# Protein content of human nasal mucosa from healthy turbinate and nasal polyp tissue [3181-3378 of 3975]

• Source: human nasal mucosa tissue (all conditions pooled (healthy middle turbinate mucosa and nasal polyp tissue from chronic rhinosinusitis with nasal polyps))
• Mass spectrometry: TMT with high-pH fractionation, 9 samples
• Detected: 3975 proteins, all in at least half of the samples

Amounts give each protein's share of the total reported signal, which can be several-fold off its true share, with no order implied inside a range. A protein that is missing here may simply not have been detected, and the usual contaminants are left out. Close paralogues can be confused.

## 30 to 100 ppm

| symbol | accession |
| --- | --- |
| AAK1 | Q2M2I8 |
| ACTBL2 | Q562R1 |
| AGR3 | Q8TD06 |
| AIP | O00170 |
| ALG12 | Q9BV10 |
| ALG2 | Q9H553 |
| APOO | Q9BUR5 |
| ARHGEF37 | A1IGU5 |
| ARMC8 | Q8IUR7 |
| ATG3 | Q9NT62 |
| ATG5 | Q9H1Y0 |
| ATP6V1F | Q16864 |
| ATP9B | O43861 |
| BCAS2 | O75934 |
| BOLA2 | Q9H3K6 |
| BSPRY | Q5W0U4 |
| BST2 | Q10589 |
| C4A | P0C0L4 |
| CAB39L | Q9H9S4 |
| CASP7 | P55210 |
| CBL | P22681 |
| CCDC6 | Q16204 |
| CCDC90B | Q9GZT6 |
| CD3D | P04234 |
| CD48 | P09326 |
| CD55 | P08174 |
| CDKN2AIP | Q9NXV6 |
| CLPX | O76031 |
| CNOT10 | Q9H9A5 |
| CNPY3 | Q9BT09 |
| COA6 | Q5JTJ3 |
| COL4A6 | Q14031 |
| COMMD6 | Q7Z4G1 |
| COX15 | Q7KZN9 |
| COX5A | P20674 |
| CRK | P46108 |
| CRKL | P46109 |
| CTTNBP2NL | Q9P2B4 |
| CYB5A | P00167 |
| CYFIP2 | Q96F07 |
| DCAKD | Q8WVC6 |
| DCTPP1 | Q9H773 |
| DDI2 | Q5TDH0 |
| DEF6 | Q9H4E7 |
| DIPK2A | Q8NDZ4 |
| DNAJC5 | Q9H3Z4 |
| DUSP23 | Q9BVJ7 |
| DVL2 | O14641 |
| ECHDC2 | Q86YB7 |
| EHF | Q9NZC4 |
| EIF2B5 | Q13144 |
| ELAC2 | Q9BQ52 |
| ERGIC2 | Q96RQ1 |
| F12 | P00748 |
| FAM91A1 | Q658Y4 |
| FAT4 | Q6V0I7 |
| FEN1 | P39748 |
| FKBP1A | P62942 |
| FN3KRP | Q9HA64 |
| FTO | Q9C0B1 |
| GFPT2 | O94808 |
| GFUS | Q13630 |
| GLT8D1 | Q68CQ7 |
| GPLD1 | P80108 |
| GSDMD | P57764 |
| HDGFL3 | Q9Y3E1 |
| HDHD3 | Q9BSH5 |
| HID1 | Q8IV36 |
| HIF1AN | Q9NWT6 |
| HMGB3 | O15347 |
| HMGN5 | P82970 |
| HSF1 | Q00613 |
| IBA57 | Q5T440 |
| IGF2 | P01344 |
| IPO4 | Q8TEX9 |
| IPO7 | O95373 |
| IQSEC1 | Q6DN90 |
| IRAK1 | P51617 |
| IRF2BP2 | Q7Z5L9 |
| IRF6 | O14896 |
| ITPA | Q9BY32 |
| KCTD10 | Q9H3F6 |
| KDM3B | Q7LBC6 |
| KGD4 | P82909 |
| KIF1A | Q12756 |
| LEMD3 | Q9Y2U8 |
| LIN7C | Q9NUP9 |
| LRRC40 | Q9H9A6 |
| M6PR | P20645 |
| MAD1L1 | Q9Y6D9 |
| MAT2B | Q9NZL9 |
| MCM3AP | O60318 |
| MCM4 | P33991 |
| MCM6 | Q14566 |
| MECR | Q9BV79 |
| MED14 | O60244 |
| MIOS | Q9NXC5 |
| MMP9 | P14780 |
| MOB2 | Q70IA6 |
| MRPS10 | P82664 |
| MRPS2 | Q9Y399 |
| MRPS25 | P82663 |
| MRTO4 | Q9UKD2 |
| MTA1 | Q13330 |
| MTCH2 | Q9Y6C9 |
| MTPN | P58546 |
| MTX2 | O75431 |
| MUC1 | P15941 |
| NAGA | P17050 |
| NDUFA3 | O95167 |
| NDUFAF2 | Q8N183 |
| NDUFS4 | O43181 |
| NDUFS5 | O43920 |
| NUP43 | Q8NFH3 |
| OGDHL | Q9ULD0 |
| ORMDL2 | Q53FV1 |
| PAM16 | Q9Y3D7 |
| PAWR | Q96IZ0 |
| PBXIP1 | Q96AQ6 |
| PDAP1 | Q13442 |
| PEPD | P12955 |
| PFDN4 | Q9NQP4 |
| PFKM | P08237 |
| PHKA1 | P46020 |
| PHYHD1 | Q5SRE7 |
| PIK3AP1 | Q6ZUJ8 |
| PIP4K2C | Q8TBX8 |
| PKP3 | Q9Y446 |
| PNPLA6 | Q8IY17 |
| POLDIP3 | Q9BY77 |
| PPAT | Q06203 |
| PPOX | P50336 |
| PPP1CC | P36873 |
| PPP2R5C | Q13362 |
| PRPF4 | O43172 |
| PSPH | P78330 |
| PTRH2 | Q9Y3E5 |
| RAB39B | Q96DA2 |
| RAB5B | P61020 |
| RABGEF1 | Q9UJ41 |
| RAP2C | Q9Y3L5 |
| RASA1 | P20936 |
| RBM7 | Q9Y580 |
| RIC8A | Q9NPQ8 |
| RIN1 | Q13671 |
| RNF14 | Q9UBS8 |
| RPA2 | P15927 |
| RPL35 | P42766 |
| RUFY1 | Q96T51 |
| RWDD1 | Q9H446 |
| S100A12 | P80511 |
| SCAMP2 | O15127 |
| SCYL2 | Q6P3W7 |
| SEPTIN1 | Q8WYJ6 |
| SET | Q01105 |
| SETX | Q7Z333 |
| SLC44A1 | Q8WWI5 |
| SLC5A3 | P53794 |
| SMARCE1 | Q969G3 |
| SPAG6 | O75602 |
| SPATA20 | Q8TB22 |
| SPG11 | Q96JI7 |
| SPG7 | Q9UQ90 |
| SPRYD4 | Q8WW59 |
| SRC | P12931 |
| STAT6 | P42226 |
| STING1 | Q86WV6 |
| STK38 | Q15208 |
| SYTL4 | Q96C24 |
| TBC1D22A | Q8WUA7 |
| TBXAS1 | P24557 |
| TCIRG1 | Q13488 |
| TGFB1I1 | O43294 |
| THOC2 | Q8NI27 |
| TMEM126A | Q9H061 |
| TNPO3 | Q9Y5L0 |
| TOLLIP | Q9H0E2 |
| TP63 | Q9H3D4 |
| TPBG | Q13641 |
| TPP1 | O14773 |
| TRAM1 | Q15629 |
| TRIM4 | Q9C037 |
| TSG101 | Q99816 |
| TSPO | P30536 |
| TUBGCP3 | Q96CW5 |
| UBL4A | P11441 |
| UBQLN1 | Q9UMX0 |
| UFD1 | Q92890 |
| UQCR10 | Q9UDW1 |
| USP47 | Q96K76 |
| VPS13A | Q96RL7 |
| VPS45 | Q9NRW7 |
| VPS53 | Q5VIR6 |
| VTI1B | Q9UEU0 |
| WDR26 | Q9H7D7 |
| YARS2 | Q9Y2Z4 |
| ZPR1 | O75312 |
| ZZEF1 | O43149 |